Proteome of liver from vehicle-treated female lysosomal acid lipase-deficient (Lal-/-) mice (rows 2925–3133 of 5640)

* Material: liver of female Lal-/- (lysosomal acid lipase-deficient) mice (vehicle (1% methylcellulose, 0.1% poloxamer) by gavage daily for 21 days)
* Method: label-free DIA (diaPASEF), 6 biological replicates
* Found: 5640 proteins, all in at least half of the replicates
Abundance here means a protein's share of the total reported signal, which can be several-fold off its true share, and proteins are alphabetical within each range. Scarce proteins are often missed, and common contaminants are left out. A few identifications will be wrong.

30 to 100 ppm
Gene	Name
Aamdc	Mth938 domain-containing protein
Abhd16a	Phosphatidylserine lipase ABHD16A
Acacb	Acetyl-CoA carboxylase 2
Acsf3	Malonate--CoA ligase ACSF3, mitochondrial
Acyp1	Acylphosphatase-1
Ada	Adenosine deaminase
Adpgk	ADP-dependent glucokinase
Afg3l1	Mitochondrial inner membrane m-AAA protease component AFG3L1
Agt	Angiotensinogen
Ano6	Anoctamin-6
Ap3s1	AP-3 complex subunit sigma-1
Apip	Methylthioribulose-1-phosphate dehydratase
Arhgap18	Rho GTPase-activating protein 18
Arhgap24	Rho GTPase-activating protein 24
Arhgef2	Rho guanine nucleotide exchange factor 2
Arih1	E3 ubiquitin-protein ligase ARIH1
Arl11	ADP-ribosylation factor-like protein 11
Armc10	Armadillo repeat-containing protein 10
Armc8	Armadillo repeat-containing protein 8
Bag6	Large proline-rich protein BAG6
Bcas2	Pre-mRNA-splicing factor SPF27
Bcl2l13	Bcl-2-like protein 13
Birc6	Dual E2 ubiquitin-conjugating enzyme/E3 ubiquitin-protein ligase BIRC6
C1s1	Complement C1s-1 subcomponent
Cadm1	Cell adhesion molecule 1
Cask	Peripheral plasma membrane protein CASK
Casp7	Caspase-7
Cavin1	Caveolae-associated protein 1
Ccar2	Cell cycle and apoptosis regulator protein 2
Ccdc124	Coiled-coil domain-containing protein 124
Ccz1	Vacuolar fusion protein CCZ1 homolog
Cd14	Monocyte differentiation antigen CD14
Cd22	B-cell receptor CD22
Cdipt	CDP-diacylglycerol--inositol 3-phosphatidyltransferase
Chmp2a	Charged multivesicular body protein 2a
Ciao2a	Cytosolic iron-sulfur assembly component 2A
Clec4f	C-type lectin domain family 4 member F
Cmpk2	UMP-CMP kinase 2, mitochondrial
Cnn2	Calponin-2
Col5a2	Collagen alpha-2(V) chain
Commd6	COMM domain-containing protein 6
Comtd1	Catechol O-methyltransferase domain-containing protein 1
Coq5	2-methoxy-6-polyprenyl-1,4-benzoquinol methylase, mitochondrial
Coro2a	Coronin-2A
Cox6a1	Cytochrome c oxidase subunit 6A1, mitochondrial
Csf2rb2	Interleukin-3 receptor class 2 subunit beta
Cul4a	Cullin-4A
Cyp8b1	7-alpha-hydroxycholest-4-en-3-one 12-alpha-hydroxylase
Dab2	Disabled homolog 2
Dcaf8	DDB1- and CUL4-associated factor 8
Ddx27	Probable ATP-dependent RNA helicase DDX27
Dkc1	H/ACA ribonucleoprotein complex subunit DKC1
Dock1	Dedicator of cytokinesis protein 1
Dusp23	Dual specificity protein phosphatase 23
Eefsec	Selenocysteine-specific elongation factor
Ehd2	EH domain-containing protein 2
Eif1a	Eukaryotic translation initiation factor 1A
Eif2b5	Translation initiation factor eIF2B subunit epsilon
Emc8	ER membrane protein complex subunit 8
Eml4	Echinoderm microtubule-associated protein-like 4
Eny2	Transcription and mRNA export factor ENY2
Erlin1	Erlin-1
Exoc1	Exocyst complex component 1
Exoc3	Exocyst complex component 3
Exoc4	Exocyst complex component 4
Fam3c	Protein FAM3C
Fcgr1	High affinity immunoglobulin gamma Fc receptor I
Fcgr3	Low affinity immunoglobulin gamma Fc region receptor III
Fip1l1	Pre-mRNA 3'-end-processing factor FIP1
Fmod	Fibromodulin
Fndc3a	Fibronectin type-III domain-containing protein 3A
Fnta	Protein farnesyltransferase/geranylgeranyltransferase type-1 subunit alpha
Ganc	Neutral alpha-glucosidase C
Gdpd1	Lysophospholipase D GDPD1
Git2	ARF GTPase-activating protein GIT2
Gmfg	Glia maturation factor gamma
Golga2	Golgin subfamily A member 2
Golga4	Golgin subfamily A member 4
Gtf2b	Transcription initiation factor IIB
Hectd1	E3 ubiquitin-protein ligase HECTD1
Ier3ip1	Immediate early response 3-interacting protein 1
Ik	Protein Red
Impact	Protein IMPACT
Inppl1	Phosphatidylinositol 3,4,5-trisphosphate 5-phosphatase 2
Isoc2b	Isochorismatase domain-containing protein 2B
Itga8	Integrin alpha-8
Itgal	Integrin alpha-L
Itgav	Integrin alpha-V
Itsn2	Intersectin-2
Klc4	Kinesin light chain 4
Kpna1	Importin subunit alpha-5
Ktn1	Kinectin
Lamb1	Laminin subunit beta-1
Lamb2	Laminin subunit beta-2
Lancl2	LanC-like protein 2
Lsm7	U6 snRNA-associated Sm-like protein LSm7
Lsr	Lipolysis-stimulated lipoprotein receptor
Lzic	Protein LZIC
Map7d1	MAP7 domain-containing protein 1
Mapk9	Mitogen-activated protein kinase 9
Mcm3	DNA replication licensing factor MCM3
Med16	Mediator of RNA polymerase II transcription subunit 16
Mfap1a/Mfap1b	Microfibrillar-associated protein 1A
Micu1	Calcium uptake protein 1, mitochondrial
Mlkl	Mixed lineage kinase domain-like protein
Mocs1	Molybdenum cofactor biosynthesis protein 1
Mrc2	C-type mannose receptor 2
Mrpl17	Large ribosomal subunit protein bL17m
Mrpl50	Large ribosomal subunit protein mL50
Mrps11	Small ribosomal subunit protein uS11m
Mrps21	Small ribosomal subunit protein bS21m
Mrps28	Small ribosomal subunit protein bS1m
Mrps5	Small ribosomal subunit protein uS5m
Mrrf	Ribosome-recycling factor, mitochondrial
Mtnd4	NADH-ubiquinone oxidoreductase chain 4
Mtor	Serine/threonine-protein kinase mTOR
Myd88	Myeloid differentiation primary response protein MyD88
Myl1	Myosin light chain 1/3, skeletal muscle isoform
Naa10	N-alpha-acetyltransferase 10
Naaa	N-acylethanolamine-hydrolyzing acid amidase
Nckap1	Nck-associated protein 1
Nek9	Serine/threonine-protein kinase Nek9
Neu1	Sialidase-1
Nfia	Nuclear factor 1 A-type
Ngly1	Peptide-N(4)-(N-acetyl-beta-glucosaminyl)asparagine amidase
Nptn	Neuroplastin
Nub1	NEDD8 ultimate buster 1
Nudt14	Uridine diphosphate glucose pyrophosphatase NUDT14
Olfml3	Olfactomedin-like protein 3
Optn	Optineurin
Osbpl11	Oxysterol-binding protein-related protein 11
Oxr1	Oxidation resistance protein 1
P01806	Ig heavy chain V region 441
P2rx7	P2X purinoceptor 7
Pacs2	Phosphofurin acidic cluster sorting protein 2
Palld	Palladin
Parn	Poly(A)-specific ribonuclease PARN
Pde12	2',5'-phosphodiesterase 12
Pfkm	ATP-dependent 6-phosphofructokinase, muscle type
Pglyrp1	Peptidoglycan recognition protein 1
Pls1	Plastin-1
Ppfibp2	Liprin-beta-2
Ppox	Protoporphyrinogen oxidase
Ppp1r12a	Protein phosphatase 1 regulatory subunit 12A
Ppp2r5a	Serine/threonine-protein phosphatase 2A 56 kDa regulatory subunit alpha isoform
Ppp5c	Serine/threonine-protein phosphatase 5
Ptprj	Receptor-type tyrosine-protein phosphatase eta
Pvalb	Parvalbumin alpha
Qsox1	Sulfhydryl oxidase 1
Rab12	Ras-related protein Rab-12
Rab33b	Ras-related protein Rab-33B
Rab3gap2	Rab3 GTPase-activating protein non-catalytic subunit
Rela	Transcription factor p65
Rps6ka1	Ribosomal protein S6 kinase alpha-1
Rrm1	Ribonucleoside-diphosphate reductase large subunit
Sart3	Spliceosome associated factor 3, U4/U6 recycling protein
Sbno1	Protein strawberry notch homolog 1
Septin8	Septin-8
Sh3bgrl2	SH3 domain-binding glutamic acid-rich-like protein 2
Shc1	SHC-transforming protein 1
Slc35f6	Solute carrier family 35 member F6
Smarca4	SWI/SNF-related matrix-associated actin-dependent regulator of chromatin subfamily A member 4
Smarcb1	SWI/SNF-related matrix-associated actin-dependent regulator of chromatin subfamily B member 1
Snrnp40	U5 small nuclear ribonucleoprotein 40 kDa protein
Snrpc	U1 small nuclear ribonucleoprotein C
Snta1	Alpha-1-syntrophin
Specc1	Cytospin-B
Srp9	Signal recognition particle 9 kDa protein
Srrm1	Serine/arginine repetitive matrix protein 1
Srrm2	Serine/arginine repetitive matrix protein 2
Stam2	Signal transducing adapter molecule 2
Stau1	Double-stranded RNA-binding protein Staufen homolog 1
Stk38	Serine/threonine-protein kinase 38
Strn	Striatin
Stx17	Syntaxin-17
Synpo	Synaptopodin
Sytl2	Synaptotagmin-like protein 2
Tap1	Antigen peptide transporter 1
Tbcel	Tubulin-specific chaperone cofactor E-like protein
Tecpr1	Tectonin beta-propeller repeat-containing protein 1
Them4	Acyl-coenzyme A thioesterase THEM4
Timm10	Mitochondrial import inner membrane translocase subunit Tim10
Tmem106a	Transmembrane protein 106A
Tmem109	Voltage-gated monoatomic cation channel TMEM109
Tmem192	Transmembrane protein 192
Trim32	E3 ubiquitin-protein ligase TRIM32
Trip12	E3 ubiquitin-protein ligase TRIP12
Tsc2	Tuberin
Txndc11	Thioredoxin domain-containing protein 11
Uba6	Ubiquitin-like modifier-activating enzyme 6
Ufsp2	Ufm1-specific protease 2
Usp19	Ubiquitin carboxyl-terminal hydrolase 19
Vamp3	Vesicle-associated membrane protein 3
Vcpip1	Deubiquitinating protein VCPIP1
Vma22	Vacuolar ATPase assembly protein VMA22
Vnn1	Pantetheinase
Vps33a	Vacuolar protein sorting-associated protein 33A
Vps45	Vacuolar protein sorting-associated protein 45
Vps51	Vacuolar protein sorting-associated protein 51 homolog
Was	Actin nucleation-promoting factor WAS
Wdr48	WD repeat-containing protein 48
Wdr77	Methylosome protein WDR77
Xpo5	Exportin-5
Xpo7	Exportin-7
Xrcc6	X-ray repair cross-complementing protein 6
Xrn1	5'-3' exoribonuclease 1
Zc3hav1	Zinc finger CCCH-type antiviral protein 1
Zfyve1	Zinc finger FYVE domain-containing protein 1
Znf207	BUB3-interacting and GLEBS motif-containing protein ZNF207